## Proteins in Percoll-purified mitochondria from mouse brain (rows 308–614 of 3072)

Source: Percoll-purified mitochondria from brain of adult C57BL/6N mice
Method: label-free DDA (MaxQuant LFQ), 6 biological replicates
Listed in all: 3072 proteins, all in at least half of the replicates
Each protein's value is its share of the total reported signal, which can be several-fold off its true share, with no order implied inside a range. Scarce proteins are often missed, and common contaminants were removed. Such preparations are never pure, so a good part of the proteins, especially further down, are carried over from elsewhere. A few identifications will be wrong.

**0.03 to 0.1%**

| gene | name | usual location |
| --- | --- | --- |
| Acadm | Medium-chain specific acyl-CoA dehydrogenase, mitochondrial | mitochondrion |
| Acadvl | Very long-chain specific acyl-CoA dehydrogenase, mitochondrial | mitochondrion |
| Acly | ATP-citrate synthase | cytoplasm and cytosol |
| Acot13 | Acyl-coenzyme A thioesterase 13 | cytoplasm and cytosol |
| Acot9 | Acyl-coenzyme A thioesterase 9, mitochondrial | mitochondrion |
| Acsl6 | Long-chain-fatty-acid--CoA ligase |  |
| Actn1 | Alpha-actinin-1 | cytoplasm and cytoskeleton |
| Actr3 | Actin-related protein 3 | cytoplasm and cytoskeleton |
| Agk | Acylglycerol kinase, mitochondrial | mitochondrion |
| Ak1 | Adenylate kinase isoenzyme 1 | cytoplasm |
| Ak4 | Adenylate kinase 4, mitochondrial | mitochondrion |
| Aldh1b1 | Aldehyde dehydrogenase X, mitochondrial | mitochondrion |
| Aldh4a1 | Delta-1-pyrroline-5-carboxylate dehydrogenase, mitochondrial | mitochondrion |
| Atad3a | ATPase family AAA domain-containing protein 3A | mitochondrion |
| Atp2a2 | Sarcoplasmic/endoplasmic reticulum calcium ATPase 2 | endoplasmic reticulum and sarcoplasmic reticulum membrane |
| Atp2b3 | Calcium-transporting ATPase |  |
| Atp5f1e | ATP synthase F(1) complex subunit epsilon, mitochondrial | mitochondrion |
| Atp5mf | ATP synthase F(0) complex subunit f, mitochondrial | mitochondrion |
| Atp5mj | ATP synthase F(0) complex subunit j, mitochondrial | mitochondrion |
| Atp6v1d | V-type proton ATPase subunit D | membrane and cytoplasmic vesicle |
| Atp6v1f | V-type proton ATPase subunit F | cytoplasmic vesicle and secretory vesicle |
| Atp6v1g2 | V-type proton ATPase subunit G 2 | melanosome and cytoplasmic vesicle |
| Baiap2 | BAR/IMD domain-containing adapter protein 2 | cytoplasm and membrane |
| Bphl | Serine hydrolase BPHL | mitochondrion |
| Calb2 | Calretinin | synapse and cell projection |
| Cand1 | Cullin-associated NEDD8-dissociated protein 1 | cytoplasm and nucleus |
| Cap1 | Adenylyl cyclase-associated protein 1 | cell membrane |
| Capza2 | F-actin-capping protein subunit alpha-2 |  |
| Cct2 | T-complex protein 1 subunit beta | cytoplasm |
| Chchd6 | MICOS complex subunit Mic25 | mitochondrion |
| Coq9 | Ubiquinone biosynthesis protein COQ9, mitochondrial | mitochondrion |
| Coro1c | Coronin-1C | cell membrane and cell projection |
| Cplx1 | Complexin-1 | cytoplasm and cytosol |
| Cplx2 | Complexin-2 | cytoplasm and cytosol |
| Ctnna2 | Catenin alpha-2 | cell membrane and cytoplasm |
| Ctnnb1 | Catenin beta-1 | cytoplasm and nucleus |
| Dbi | Acyl-CoA-binding protein | endoplasmic reticulum and Golgi |
| Dbn1 | Drebrin | cytoplasm and cell projection |
| Dbt | Lipoamide acyltransferase component of branched-chain alpha-keto acid dehydrogenase complex, mitochondrial | mitochondrion |
| Dctn1 | Dynactin subunit 1 | cytoplasm and cytoskeleton |
| Dctn2 | Dynactin subunit 2 | cytoplasm and cytoskeleton |
| Ddah1 | N(G),N(G)-dimethylarginine dimethylaminohydrolase 1 |  |
| Dlg2 | Discs large MAGUK scaffold protein 2 |  |
| Dmxl2 | DmX-like protein 2 | cytoplasmic vesicle and secretory vesicle |
| Dnajc11 | DnaJ homolog subfamily C member 11 | mitochondrion |
| Dnajc6 | Auxilin | cytoplasmic vesicle and clathrin-coated vesicle |
| Dnm1l | Dynamin-1-like protein | cytoplasm and cytosol |
| Dpysl3 | Dihydropyrimidinase-related protein 3 | cytoplasm and cell projection |
| Eci1 | Enoyl-CoA delta isomerase 1, mitochondrial | mitochondrion |
| Eef1a2 | Elongation factor 1-alpha 2 | endoplasmic reticulum |
| Eef2 | Elongation factor 2 | cytoplasm and nucleus |
| Efhd2 | EF-hand domain-containing protein D2 | membrane raft |
| Epb41l2 | Epb4.1l2 protein |  |
| Erc2 | ERC protein 2 | cytoplasm and synapse |
| Fahd2a | Oxaloacetate tautomerase Fahd2a, mitochondrial | mitochondrion |
| Fam162a | Protein FAM162A | mitochondrion |
| Fasn | Fatty acid synthase | cytoplasm and melanosome |
| Fech | Ferrochelatase, mitochondrial | mitochondrion |
| Fscn1 | Fascin | cytoplasm and cytosol |
| Gad2 | Glutamate decarboxylase 2 | cytoplasm and cytosol |
| Gda | Guanine deaminase |  |
| Gk | Glycerol kinase | mitochondrion and nucleus |
| Glod4 | Glyoxalase domain-containing protein 4 | mitochondrion |
| Gnb2 | Guanine nucleotide-binding protein G(I)/G(S)/G(T) subunit beta-2 | cytoplasm and perinuclear region |
| Gng2 | Guanine nucleotide-binding protein G(I)/G(S)/G(O) subunit gamma-2 | cell membrane |
| Gpm6a | Neuronal membrane glycoprotein M6-a | cell membrane and cell projection |
| Gria2 | Glutamate receptor 2 | cell membrane and postsynaptic cell membrane |
| Grpel1 | GrpE protein homolog 1, mitochondrial | mitochondrion |
| Hba | Hemoglobin subunit alpha |  |
| Hbb-bs | Beta-globin |  |
| Hibadh | 3-hydroxyisobutyrate dehydrogenase, mitochondrial | mitochondrion |
| Hint1 | Adenosine 5'-monophosphoramidase HINT1 | cytoplasm and nucleus |
| Homer1 | Homer protein homolog 1 | cytoplasm and postsynaptic density |
| Hpca | Neuron-specific calcium-binding protein hippocalcin | cytoplasm and cytosol |
| Hsp90b1 | Endoplasmin | endoplasmic reticulum and sarcoplasmic reticulum lumen |
| Hspa4l | Heat shock 70 kDa protein 4L | cytoplasm and nucleus |
| Igsf8 | Immunoglobulin superfamily member 8 | cell membrane |
| Isoc2a | Isochorismatase domain-containing protein 2A | cytoplasm and nucleus |
| Itpr1 | Inositol 1,4,5-trisphosphate-gated calcium channel ITPR1 | endoplasmic reticulum and cytoplasmic vesicle |
| Kif5c | Kinesin heavy chain isoform 5C | cytoplasm and cytoskeleton |
| Lap3 | Cytosol aminopeptidase | cytoplasm |
| Lasp1 | LIM and SH3 domain protein 1 | cytoplasm and cell cortex |
| Lsamp | Limbic system-associated membrane protein | cell membrane |
| Maob | Amine oxidase [flavin-containing] B | mitochondrion |
| Map1a | Microtubule-associated protein 1A | cytoplasm and cytoskeleton |
| Map2 | Microtubule-associated protein 2 | cytoplasm and cytoskeleton |
| Mapk1 | Mitogen-activated protein kinase 1 | cytoplasm and cytoskeleton |
| Mapt | Microtubule-associated protein tau | cytoplasm and cytosol |
| Mccc1 | Methylcrotonoyl-CoA carboxylase subunit alpha, mitochondrial | mitochondrion |
| Mccc2 | Methylcrotonoyl-CoA carboxylase beta chain, mitochondrial | mitochondrion |
| Me2 | NAD-dependent malic enzyme, mitochondrial | mitochondrion |
| Me3 | NADP-dependent malic enzyme, mitochondrial | mitochondrion |
| Mif | Macrophage migration inhibitory factor | secreted and cytoplasm |
| Mmut | Methylmalonyl-CoA mutase, mitochondrial | mitochondrion and cytoplasm |
| Mpst | 3-mercaptopyruvate sulfurtransferase | cytoplasm and mitochondrion |
| Mrpl12 | Large ribosomal subunit protein bL12m | mitochondrion |
| Mtatp8 | ATP synthase F(0) complex subunit 8 | mitochondrion |
| Mtch2 | Mitochondrial carrier homolog 2 | mitochondrion |
| Mtco1 | Cytochrome c oxidase subunit 1 | mitochondrion |
| Mthfd1l | Monofunctional C1-tetrahydrofolate synthase, mitochondrial | mitochondrion |
| Myh9 | Myosin-9 | cytoplasm and cytoskeleton |
| Napg | Gamma-soluble NSF attachment protein | membrane and Golgi |
| Ndufa3 | NADH dehydrogenase [ubiquinone] 1 alpha subcomplex subunit 3 | mitochondrion |
| Ndufb4 | NADH dehydrogenase [ubiquinone] 1 beta subcomplex subunit 4 | mitochondrion |
| Ndufb5 | NADH dehydrogenase [ubiquinone] 1 beta subcomplex subunit 5, mitochondrial | mitochondrion |
| Ndufb6 | NADH dehydrogenase [ubiquinone] 1 beta subcomplex subunit 6 | mitochondrion |
| Ndufv3 | NADH:ubiquinone oxidoreductase core subunit V3 |  |
| Nfs1 | Cysteine desulfurase | mitochondrion |
| Nme2 | Nucleoside diphosphate kinase B | cytoplasm and cell projection |
| Nt5dc3 | 5'-nucleotidase domain-containing protein 3 |  |
| Oxr1 | Oxidation resistance protein 1 | mitochondrion and nucleus |
| Park7 | Parkinson disease protein 7 homolog | cell membrane and cytoplasm |
| Pccb | Propionyl-CoA carboxylase beta chain, mitochondrial | mitochondrion |
| Pcsk1n | ProSAAS | secreted and Golgi |
| Pdk2 | [Pyruvate dehydrogenase (acetyl-transferring)] kinase isozyme 2, mitochondrial | mitochondrion |
| Pfkp | ATP-dependent 6-phosphofructokinase, platelet type | cytoplasm |
| Pgm1 | Phosphoglucomutase-1 | cytoplasm |
| Pitrm1 | Presequence protease, mitochondrial | mitochondrion |
| Ppp2ca | Serine/threonine-protein phosphatase 2A catalytic subunit alpha isoform | cytoplasm and nucleus |
| Prdx1 | Peroxiredoxin-1 | cytoplasm |
| Psap | Prosaposin | secreted and lysosome |
| Ptprd | Receptor-type tyrosine-protein phosphatase delta | membrane |
| Pygb | Glycogen phosphorylase, brain form |  |
| Pygm | Glycogen phosphorylase, muscle form |  |
| Rab10 | Ras-related protein Rab-10 | cytoplasmic vesicle membrane and Golgi |
| Rab11b | Ras-related protein Rab-11B | recycling endosome membrane and cytoplasmic vesicle |
| Rab14 | Ras-related protein Rab-14 | recycling endosome and early endosome membrane |
| Rab2a | Ras-related protein Rab-2A | endoplasmic reticulum and melanosome |
| Rap1gds1 | Rap1 GTPase-GDP dissociation stimulator 1 | cytoplasm and cytosol |
| Rph3a | Rabphilin-3A | cytoplasmic vesicle and secretory vesicle |
| Rps27a/Uba52/Ubb/… | Ubiquitin-ribosomal protein eS31 fusion protein | cytoplasm and nucleus |
| Rtn3 | Reticulon-3 | endoplasmic reticulum and Golgi |
| Rtn4 | Reticulon-4 | endoplasmic reticulum and cell membrane |
| Sfxn1 | Sideroflexin-1 | mitochondrion |
| Sh3gl1 | Endophilin-A2 | cytoplasm and early endosome membrane |
| Sh3glb2 | Endophilin-B2 |  |
| Sirpa | Tyrosine-protein phosphatase non-receptor type substrate 1 | membrane |
| Slc12a5 | Solute carrier family 12 member 5 | cell membrane and cell projection |
| Slc17a7 | Vesicular glutamate transporter 1 | cytoplasmic vesicle and secretory vesicle |
| Slc1a3 | Excitatory amino acid transporter 1 | cell membrane |
| Slc4a4 | Anion exchange protein |  |
| Slc8a2 | Sodium/calcium exchanger 2 | cell membrane and basolateral cell membrane |
| Srcin1 | SRC kinase signaling inhibitor 1 | cytoplasm and cytoskeleton |
| Suclg2 | Succinate--CoA ligase [GDP-forming] subunit beta, mitochondrial | mitochondrion |
| Sv2b | Synaptic vesicle glycoprotein 2B | cytoplasmic vesicle and secretory vesicle |
| Syngap1 | Synaptic Ras GTPase activating protein 1 homolog (rat) |  |
| Synj1 | Synaptojanin-1 |  |
| Syt2 | Synaptotagmin-2 | cytoplasmic vesicle and secretory vesicle |
| Tagln3 | Transgelin-3 |  |
| Tfam | Transcription factor A, mitochondrial | mitochondrion and nucleus |
| Timm10 | Mitochondrial import inner membrane translocase subunit Tim10 | mitochondrion |
| Timm13 | Mitochondrial import inner membrane translocase subunit Tim13 | mitochondrion |
| Timm44 | Mitochondrial import inner membrane translocase subunit TIM44 | mitochondrion |
| Tpm3 | Tropomyosin alpha-3 chain | cytoplasm and cytoskeleton |
| Trap1 | Heat shock protein 75 kDa, mitochondrial | mitochondrion |
| Ube2n | Ubiquitin-conjugating enzyme E2 N | nucleus and cytoplasm |
| Uqcr10 | Cytochrome b-c1 complex subunit 9 | mitochondrion |
| Usp5 | Ubiquitin carboxyl-terminal hydrolase 5 | cytoplasm and stress granule |
| Vsnl1 | Visinin-like protein 1 |  |
| Vwa8 | von Willebrand factor A domain-containing protein 8 | mitochondrion |
| Ywhah | 14-3-3 protein eta | cytoplasm |

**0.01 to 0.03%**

| gene | name | usual location |
| --- | --- | --- |
| Aak1 | AP2-associated protein kinase 1 | cell membrane and membrane |
| Abr | Active breakpoint cluster region-related protein | cell projection and dendritic spine |
| Acadsb | Short/branched chain specific acyl-CoA dehydrogenase, mitochondrial | mitochondrion |
| Acot2 | Acyl-coenzyme A thioesterase 2, mitochondrial | mitochondrion |
| Acss1 | Acetyl-coenzyme A synthetase 2-like, mitochondrial | mitochondrion |
| Actn4 | Actinin alpha 4 |  |
| Actr2 | Actin-related protein 2 | cytoplasm and cytoskeleton |
| Add1 | Alpha-adducin | cytoplasm and cytoskeleton |
| Anxa5 | Annexin A5 |  |
| Anxa6 | Annexin A6 | cytoplasm and melanosome |
| Ap3b2 | AP-3 complex subunit beta-2 | cytoplasmic vesicle and clathrin-coated vesicle membrane |
| Arhgdia | Rho GDP-dissociation inhibitor 1 | cytoplasm |
| Arpc2 | Actin-related protein 2/3 complex subunit 2 | cytoplasm and cytoskeleton |
| Asah1 | Acid ceramidase | lysosome and secreted |
| Atp2a1 | Sarcoplasmic/endoplasmic reticulum calcium ATPase 1 | endoplasmic reticulum and sarcoplasmic reticulum membrane |
| Atp2b4 | Plasma membrane calcium-transporting ATPase 4 | membrane and cell projection |
| Bpnt1 | 3'(2'),5'-bisphosphate nucleotidase 1 |  |
| Cacna2d1 | Voltage-dependent calcium channel subunit alpha-2/delta-1 | membrane and cell membrane |
| Cadm2 | Cell adhesion molecule 2 | cell membrane and synapse |
| Camkv | CaM kinase-like vesicle-associated protein | cell membrane and cytoplasmic vesicle membrane |
| Capzb | F-actin-capping protein subunit beta | cytoplasm and cytoskeleton |
| Caskin1 | Caskin-1 | cytoplasm |
| Cbr1 | Carbonyl reductase [NADPH] 1 | cytoplasm |
| Cct3 | T-complex protein 1 subunit gamma | cytoplasm |
| Cct5 | T-complex protein 1 subunit epsilon | cytoplasm and cytoskeleton |
| Cct8 | T-complex protein 1 subunit theta | cytoplasm and cytoskeleton |
| Cdc42 | Cell division control protein 42 homolog | cell membrane and midbody |
| Clpp | ATP-dependent Clp protease proteolytic subunit, mitochondrial | mitochondrion |
| Clybl | Citramalyl-CoA lyase, mitochondrial | mitochondrion |
| Cpt2 | Carnitine O-palmitoyltransferase 2, mitochondrial | mitochondrion |
| Crat | Carnitine O-acetyltransferase | endoplasmic reticulum and peroxisome |
| Crym | Ketimine reductase mu-crystallin | cytoplasm |
| Ctbp1 | C-terminal-binding protein 1 | cytoplasm and nucleus |
| Cttn | Src substrate cortactin | cytoplasm and cytoskeleton |
| Cyb5r3 | NADH-cytochrome b5 reductase 3 | endoplasmic reticulum and mitochondrion |
| Cyfip2 | Cytoplasmic FMR1-interacting protein 2 | cytoplasm and nucleus |
| Cyrib | CYFIP-related Rac1 interactor B | membrane and mitochondrion |
| Decr1 | 2,4-dienoyl-CoA reductase [(3E)-enoyl-CoA-producing], mitochondrial | mitochondrion |
| Dnajc5 | DnaJ homolog subfamily C member 5 | cytoplasm and cytosol |
| Dnm3 | Dynamin-3 | cytoplasm and cytoskeleton |
| Dpp6 | A-type potassium channel modulatory protein DPP6 | cell membrane |
| Dpysl4 | Dihydropyrimidinase-related protein 4 | cytoplasm |
| Dpysl5 | Dihydropyrimidinase-related protein 5 | cytoplasm |
| Ech1 | Delta(3,5)-Delta(2,4)-dienoyl-CoA isomerase, mitochondrial | mitochondrion and peroxisome |
| Ehd3 | EH domain-containing protein 3 | recycling endosome membrane and cell membrane |
| Epb41l1 | Erythrocyte membrane protein band 4.1 like 1 |  |
| Ethe1 | Persulfide dioxygenase ETHE1, mitochondrial | cytoplasm and nucleus |
| Exog | Nuclease EXOG, mitochondrial | mitochondrion |
| Fabp5 | Fatty acid-binding protein 5 | cytoplasm and nucleus |
| Fahd1 | Oxaloacetate tautomerase FAHD1, mitochondrial | mitochondrion and cytoplasm |
| Flot2 | Flotillin-2 | cell membrane and membrane |
| Fth1 | Ferritin heavy chain | cytoplasm and cytoplasmic vesicle |
| Gad1 | Glutamate decarboxylase 1 |  |
| Gfm1 | Elongation factor G, mitochondrial | mitochondrion |
| Gnaq | Guanine nucleotide-binding protein G(q) subunit alpha | cell membrane and Golgi |
| Gpd1 | Glycerol-3-phosphate dehydrogenase [NAD(+)], cytoplasmic | cytoplasm |
| Gpd1l | Glycerol-3-phosphate dehydrogenase 1-like protein | cytoplasm |
| Gphn | Gephyrin | postsynaptic cell membrane and cell membrane |
| Gprin1 | G protein-regulated inducer of neurite outgrowth 1 | cell membrane and cell projection |
| Gstp1/Gstp2 | Glutathione S-transferase P 1 | cytoplasm and mitochondrion |
| Hagh | Hydroxyacylglutathione hydrolase, mitochondrial | mitochondrion and cytoplasm |
| Hint2 | Adenosine 5'-monophosphoramidase HINT2 | mitochondrion |
| Hmgcl | Hydroxymethylglutaryl-CoA lyase, mitochondrial | mitochondrion and peroxisome |
| Hras | GTPase HRas | cell membrane and Golgi |
| Hspa12a | Heat shock 70 kDa protein 12A | cytoplasm and nucleus |
| Hsph1 | Heat shock protein 105 kDa | cytoplasm and nucleus |
| Ina | Alpha-internexin |  |
| Iqsec1 | IQ motif and Sec7 domain 1 |  |
| L1cam | Neural cell adhesion molecule L1 | cell membrane and cell projection |
| Lactb | Serine beta-lactamase-like protein LACTB, mitochondrial | mitochondrion |
| Ly6h | Lymphocyte antigen 6H | cell membrane |
| Maoa | Amine oxidase [flavin-containing] A | mitochondrion |
| Map2k1 | Dual specificity mitogen-activated protein kinase kinase 1 | cytoplasm and cytoskeleton |
| Mcu | Calcium uniporter protein, mitochondrial | mitochondrion |
| Mecr | Enoyl-[acyl-carrier-protein] reductase, mitochondrial | mitochondrion |
| Mgst3 | Glutathione S-transferase 3, mitochondrial | mitochondrion |
| Mpc2 | Mitochondrial pyruvate carrier 2 | mitochondrion |
| Mrpl41 | Large ribosomal subunit protein mL41 | mitochondrion |
| Mtarc2 | Mitochondrial amidoxime reducing component 2 | mitochondrion and peroxisome |
| Mtch1 | Mitochondrial carrier homolog 1 | mitochondrion |
| Mtcl3 | Microtubule cross-linking factor 3 | membrane |
| Mtx1 | Metaxin-1 | mitochondrion |
| Napa | Alpha-soluble NSF attachment protein | cell membrane |
| Naxd | ATP-dependent (S)-NAD(P)H-hydrate dehydratase | mitochondrion |
| Naxe | NAD(P)H-hydrate epimerase | mitochondrion and secreted |
| Ncam2 | Neural cell adhesion molecule 2 | cell membrane |
| Nckap1 | Nck-associated protein 1 | cell membrane and cell projection |
| Ndufaf2 | NADH dehydrogenase [ubiquinone] 1 alpha subcomplex assembly factor 2 | mitochondrion |
| Necap1 | Adaptin ear-binding coat-associated protein 1 | cytoplasmic vesicle and clathrin-coated vesicle membrane |
| Negr1 | Neuronal growth regulator 1 | cell membrane |
| Nherf1 | Na(+)/H(+) exchange regulatory cofactor NHE-RF1 | cytoplasm and apical cell membrane |
| Ntm | Neurotrimin | cell membrane |
| Ociad1 | OCIA domain-containing protein 1 | endosome |
| Ociad2 | OCIA domain-containing protein 2 | endosome and mitochondrion |
| Opa3 | Optic atrophy 3 protein homolog | mitochondrion |
| Otub1 | Ubiquitin thioesterase OTUB1 | cytoplasm |
| P4hb | Protein disulfide-isomerase | endoplasmic reticulum and melanosome |
| Palm | Paralemmin-1 | cell membrane and cell projection |
| Pck2 | Phosphoenolpyruvate carboxykinase [GTP], mitochondrial | mitochondrion |
| Pcmt1 | Protein-L-isoaspartate(D-aspartate) O-methyltransferase | cytoplasm and cytosol |
| Pde2a | cGMP-dependent 3',5'-cyclic phosphodiesterase | cytoplasm and mitochondrion |
| Pdk3 | [Pyruvate dehydrogenase (acetyl-transferring)] kinase isozyme 3, mitochondrial | mitochondrion |
| Pdxk | Pyridoxal kinase | cytoplasm and cytosol |
| Pea15 | Astrocytic phosphoprotein PEA-15 | cytoplasm |
| Pfn2 | Profilin-2 | cytoplasm and cytoskeleton |
| Phf24 | PHD finger protein 24 |  |
| Pitpna | Phosphatidylinositol transfer protein alpha isoform | cytoplasm and nucleus |
| Plcb1 | 1-phosphatidylinositol 4,5-bisphosphate phosphodiesterase beta-1 | nucleus and cytoplasm |
| Plpbp | Pyridoxal phosphate homeostasis protein |  |
| Pmpca | Mitochondrial-processing peptidase subunit alpha | mitochondrion |
| Ppfia3 | Liprin-alpha-3 | cytoplasm and cytoplasmic vesicle |
| Ppif | Peptidyl-prolyl cis-trans isomerase F, mitochondrial | mitochondrion |
| Prkar2b | cAMP-dependent protein kinase type II-beta regulatory subunit | cytoplasm and cell membrane |
| Prkcg | Protein kinase C gamma type | cytoplasm and perinuclear region |
| Prodh | Proline dehydrogenase 1, mitochondrial | mitochondrion |
| Prrt2 | Proline-rich transmembrane protein 2 | cell membrane and presynaptic cell membrane |
| Ptges2 | Prostaglandin E synthase 2 | Golgi and nucleus |
| Pvalb | Parvalbumin alpha |  |
| Rab3c | Ras-related protein Rab-3C | cell membrane |
| Rab6a | Ras-related protein Rab-6A | Golgi and cytoplasmic vesicle |
| Rab7a | Ras-related protein Rab-7a | cytoplasmic vesicle and phagosome membrane |
| Rala | Ras-related protein Ral-A | cell membrane and cleavage furrow |
| Rap1b | Ras-related protein Rap-1b | cell membrane and cytoplasm |
| Rmdn3 | Regulator of microtubule dynamics protein 3 | mitochondrion and cytoplasm |
| Rock2 | Rho-associated protein kinase 2 | cytoplasm and cell membrane |
| Scg2 | Secretogranin-2 | secreted |
| Septin11 | Septin-11 | cytoplasm and cytoskeleton |
| Septin8 | Septin-8 | cytoplasm and cytoskeleton |
| Slc25a1 | Tricarboxylate transport protein, mitochondrial | mitochondrion |
| Slc25a23 | Mitochondrial adenyl nucleotide antiporter SLC25A23 | mitochondrion |
| Slc25a25 | Mitochondrial adenyl nucleotide antiporter SLC25A25 | mitochondrion |
| Slc32a1 | Vesicular inhibitory amino acid transporter | cytoplasmic vesicle membrane and presynapse |
| Snph | Syntaphilin | membrane and synapse |
| Stmn1 | Stathmin | cytoplasm and cytoskeleton |
| Stoml2 | Stomatin-like protein 2, mitochondrial | cell membrane and mitochondrion |
| Syngr3 | Synaptogyrin-3 | cytoplasmic vesicle and secretory vesicle |
| Timm50 | Mitochondrial import inner membrane translocase subunit TIM50 | mitochondrion |
| Tln2 | Talin-2 | cytoplasm and cell junction |
| Tomm20 | Mitochondrial import receptor subunit TOM20 homolog | mitochondrion |
| Tpm1 | Tropomyosin 1, alpha |  |
| Txn2 | Thioredoxin, mitochondrial | mitochondrion |
| Txnrd2 | Thioredoxin reductase 2, mitochondrial | mitochondrion |
| Vapa | Vesicle-associated membrane protein-associated protein A | endoplasmic reticulum and cell membrane |
| Vapb | Vesicle-associated membrane protein-associated protein B | endoplasmic reticulum |
| Vps35 | Vacuolar protein sorting-associated protein 35 | cytoplasm and membrane |
| Wdr7 | WD repeat-containing protein 7 |  |